Mediator of RNA polymerase II transcription subunit 20 (MED20) in Gallus gallus [Q5ZKY9]

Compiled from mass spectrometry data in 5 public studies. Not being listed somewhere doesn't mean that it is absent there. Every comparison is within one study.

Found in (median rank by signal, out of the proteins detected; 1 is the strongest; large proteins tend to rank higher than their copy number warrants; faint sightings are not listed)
midbrain | rank 2000 of 5800 (1 study)
DT40 cells | rank 2900 of 6100 (1 study)
bursa of Fabricius (Gallus gallus with Reticuloendotheliosis virus) | rank 3100 of 5600 (1 study)
brain | rank 3600 of 6300 (1 study)

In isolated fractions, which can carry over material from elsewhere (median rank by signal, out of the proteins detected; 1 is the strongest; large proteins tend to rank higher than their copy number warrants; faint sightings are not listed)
DT40 cells, chromatin | rank 800 of 4200 (1 study)